Title: Protein content of human pluripotent stem cell-derived cardiac organoids grown under a serum-free protocol (rows 1–408 of 3673)

Human pluripotent stem cells were differentiated into a mix of ventricular cardiomyocytes and stromal cells, then assembled into small contracting three-dimensional cardiac organoids. Here the organoids were kept on the standard serum-free culture protocol, without the added maturation compounds. Samples are whole-organoid lysates.

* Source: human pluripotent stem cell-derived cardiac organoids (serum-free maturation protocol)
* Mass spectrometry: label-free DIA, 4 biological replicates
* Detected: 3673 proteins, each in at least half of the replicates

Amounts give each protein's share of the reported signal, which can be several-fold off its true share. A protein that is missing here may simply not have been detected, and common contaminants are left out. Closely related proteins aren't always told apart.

symbol	abundance (%)
ACTA1	4.4
H2BC12L	4.1
H2AX	2.4
H4C1	1.6
H2AC11/H2AC7/H2AC20/…	1.5
MYH7	1.4
COL3A1	1.4
ACTB/ACTG1	1.2
GAPDH	0.93
H3C1/H3-3A/H3-4/…	0.74
MYL4	0.72
TUBA1C	0.72
H3-7	0.71
ATP5F1A	0.7
MYL2	0.63
H1-2	0.58
ACTA2/ACTC1	0.53
HSPG2	0.44
H1-5	0.39
ATP5F1B	0.39
TUBB	0.39
EEF1A2	0.38
TPM1	0.37
MYH6	0.34
TUBA4A	0.33
LAMC1	0.29
MYL3	0.28
SLC25A5	0.28
TUBB6	0.27
PRDX1	0.26
MYH10	0.25
ACTN2	0.25
MYL7	0.24
MDH2	0.24
SLC25A3	0.24
HSPB1	0.23
VDAC1	0.23
DES	0.23
TNNI1	0.22
HNRNPA2B1	0.21
XIRP1	0.21
HSP90AA1	0.21
ATP1B1	0.21
H2BC26	0.21
TGM2	0.2
HSPD1	0.2
MYL5	0.2
VIM	0.2
EEF1A1/EEF1A1P5	0.19
HSPA5	0.19
IDH2	0.19
NID1	0.19
HSP90B1	0.19
HNRNPD	0.18
KRT8	0.18
ANXA2	0.17
TNNT2	0.17
HNRNPA1	0.17
MACROH2A2	0.17
LAMB1	0.16
HSP90AB1	0.16
VDAC2	0.16
SLC25A6	0.16
FLNC	0.15
NONO	0.15
MT-CO2	0.15
H2AZ1/H2AZ2	0.15
PDHA1	0.15
ANXA6	0.15
PKM	0.15
SERPINH1	0.15
ATP5PO	0.14
FBLN1	0.14
HSPE1	0.14
PRDX3	0.14
RPL27A	0.14
TUFM	0.13
TNNC1	0.13
KRT18	0.13
CS	0.13
ATP5MG	0.13
PFN1	0.13
HNRNPK	0.12
APOE	0.12
ATP1A1	0.12
COL18A1	0.12
RBM12B	0.12
FHL2	0.12
HNRNPC	0.12
ATP5F1D	0.12
RPS27A	0.12
ATP5ME	0.12
SLC25A4	0.12
VCAN	0.12
CANX	0.12
PPIA	0.12
LAMA1	0.12
PHB1	0.11
HSPA8	0.11
LDB3	0.11
RPL18	0.11
LUM	0.11
COX5A	0.11
ACO2	0.11
HNRNPH1	0.11
YWHAE	0.11
HSPA9	0.11
ATP5F1C	0.11
COX4I1	0.11
ATP2A2	0.11
HTRA1	0.1
RPL4	0.1
COX7A2	0.1
H1-0	0.1
RPS8	0.1
RSF1	0.1
ETFA	0.1
CFL1	0.1
TUBB4B	0.1
HNRNPU	0.1
SORBS2	0.1
ATP5PD	0.1
MYBPC3	0.1
NES	0.098
DDX17	0.097
CALR	0.095
TUBB3	0.094
PHB2	0.094
COL5A2	0.093
ATP5MK	0.093
LMNA	0.092
DSP	0.092
HADHB	0.09
PCBP1	0.089
PDHB	0.089
HSPA1A/HSPA1B	0.087
HADHA	0.087
YWHAZ	0.086
SRSF7	0.085
PRDX5	0.084
RPS9	0.083
THBS1	0.082
HNRNPM	0.082
ANXA5	0.081
COX7C	0.081
PDIA3	0.079
ENO1	0.078
COX6C	0.077
HK1	0.077
ATP5PB	0.077
CLPP	0.077
XRCC6	0.076
DLAT	0.076
RPL14	0.076
PGK1	0.076
SRSF3	0.076
HCFC1	0.076
PDLIM5	0.076
ARL2	0.075
HNRNPA3	0.074
RAN	0.074
NPM1	0.073
RPLP2	0.072
NDUFA4	0.071
RPL23	0.071
SRPX	0.07
UQCRC1	0.07
NNT	0.07
CALM1/CALM2/CALM3	0.069
RPS3	0.069
UQCRC2	0.069
CSRP3	0.069
PYGM	0.068
RPL7	0.067
COL4A2	0.067
RPS16	0.066
RBMXL1	0.066
MYH13	0.066
RPL6	0.066
ATP5MF	0.064
RPS14	0.063
GSN	0.063
UQCRFS1	0.063
CKAP4	0.063
ERP29	0.062
FBN2	0.062
MACROH2A1	0.062
VDAC3	0.062
RPS6	0.061
KRT19	0.061
GOT2	0.061
LMNB1	0.06
MFGE8	0.06
WDR5	0.06
BGN	0.06
TTN	0.06
MYOZ2	0.059
XRCC5	0.059
UBA1	0.058
P4HB	0.058
RPS25	0.057
COX5B	0.057
CAT	0.057
ABCB9	0.057
RPL8	0.056
DLD	0.055
RPS4X	0.055
RPL23A	0.055
SFPQ	0.054
SOD2	0.054
NDUFV2	0.054
PDIA6	0.054
PPIB	0.053
CLU	0.053
ALDOA	0.053
CTSB	0.053
HSPA6	0.053
FH	0.053
IGF2BP1	0.052
MDH1	0.052
ETFB	0.052
SRPX2	0.052
MYL12B/MYL12A	0.052
YWHAQ	0.051
CLIC4	0.051
SRSF1	0.051
RACK1	0.051
RPL3	0.051
ACADM	0.05
RPSA	0.05
CRYAB	0.05
C1QBP	0.05
ARL6IP5	0.05
VCP	0.05
TRIM28	0.05
HNRNPH3	0.05
IMMT	0.049
CLIC1	0.049
EEF2	0.049
HNRNPL	0.049
CRIP2	0.049
LDHB	0.048
PCBP2	0.048
RPL13	0.048
ALDH7A1	0.048
SLC25A12	0.047
GNAS	0.047
ENO3	0.047
PRDX6	0.047
NCL	0.047
DSTN	0.046
SFXN1	0.046
EEF1B2	0.046
CAMK2D	0.046
ECI1	0.046
RPL24	0.046
RPS15A	0.046
LUC7L2	0.046
ECH1	0.046
RPL11	0.046
HNRNPR	0.045
DLST	0.045
RPL17	0.045
MIF	0.045
FN1	0.045
DECR1	0.045
ASAH1	0.045
SSBP1	0.044
ANP32A	0.044
RPS18	0.044
RPS20	0.044
UNC45B	0.044
HP1BP3	0.044
RPS2	0.044
HADH	0.044
COX6B1	0.044
GSTP1	0.044
RPS27	0.044
NDUFS2	0.043
SPTAN1	0.043
FABP3	0.043
COL4A1	0.043
RPL22	0.043
SMARCD3	0.043
CYB5R3	0.043
ACTN4	0.042
RPS28	0.042
EIF4A3	0.042
CCT8	0.042
ANO6	0.042
DDX39B	0.042
TPI1	0.041
IDH3A	0.041
HSPB7	0.041
RTN4	0.041
HSD17B10	0.041
NIPSNAP2	0.041
PYGB	0.041
GYS1	0.041
AIFM1	0.04
AHCY	0.04
DHX9	0.04
RPL19	0.04
ITGB1	0.04
EEF1G	0.039
RPL15	0.039
UQCRB	0.039
NDUFS3	0.039
FUS	0.039
CCT3	0.038
SPTBN1	0.038
PHGDH	0.038
MSN	0.038
RPS3A	0.038
PSAP	0.038
SUCLG1	0.038
ALDH4A1	0.038
PKP2	0.037
SLC2A1	0.037
ACAA2	0.037
RPL12	0.037
RPL28	0.037
RPS12	0.036
EIF4A1	0.036
PDK1	0.036
RPL29	0.036
RPS13	0.036
HMGA2	0.036
PRDX2	0.035
ZRANB2	0.035
WDR44	0.035
RPS10	0.035
RPL34	0.035
RPS23	0.035
PLEC	0.035
CD59	0.035
EMILIN1	0.035
RPN1	0.035
PGD	0.035
UQCRH	0.035
RPS26	0.035
PFKP	0.034
PDLIM1	0.034
S100A4	0.034
NID2	0.034
RAB10	0.034
CYC1	0.034
NAP1L1	0.034
RHOA	0.034
RPLP0	0.034
EMILIN2	0.034
RPL7A	0.033
CTSD	0.033
RPS17	0.033
BSG	0.033
VCL	0.033
RPL26	0.033
JUP	0.033
RPS5	0.033
HNRNPA0	0.033
RAB11B	0.033
AK3	0.033
DDOST	0.032
MYL9	0.032
CTNNA1	0.032
RPS11	0.032
HRC	0.032
KARS1	0.032
RPL5	0.032
RPL30	0.032
CKM	0.032
POSTN	0.032
SLC8A1	0.032
SNRPD3	0.032
RPL10	0.032
UQCR10	0.032
NDUFS8	0.032
TRAP1	0.031
SET	0.031
PGAM1	0.031
GLUD1	0.031
ILF2	0.031
DPYSL3	0.031
CISD1	0.031
CCT7	0.031
ALDH2	0.031
ACOT1	0.031
SLC2A3	0.03
NDUFA5	0.03
MATR3	0.03
SFXN3	0.03
RPS7	0.03
FSCN1	0.03
SRP14	0.03
FLNA	0.03
SVIL	0.03
AHNAK	0.03
RPL18A	0.029
CLTC	0.029
ECHS1	0.029
ATP5F1E/ATP5F1EP2	0.029
NDUFS1	0.029
GNAI2	0.029
ACSL1	0.029
SSR4	0.028
RAB7A	0.028
NDUFB4	0.028
CDH2	0.028

Sarcomeric proteins are prominent, including the slow cardiac myosin heavy chain MYH7, the ventricular regulatory light chain MYL2, the actin crosslinker alpha-actinin-2 (ACTN2), tropomyosin and desmin, alongside histones and glycolytic and mitochondrial ATP synthase subunits. The slow skeletal troponin I isoform TNNI1 and the atrial light chain MYL7 are prominent, in keeping with the immature, fetal-like state of stem cell-derived cardiomyocytes. Basement membrane proteins such as perlecan (HSPG2) and laminin gamma-1 reflect the stromal cells that are part of these organoids.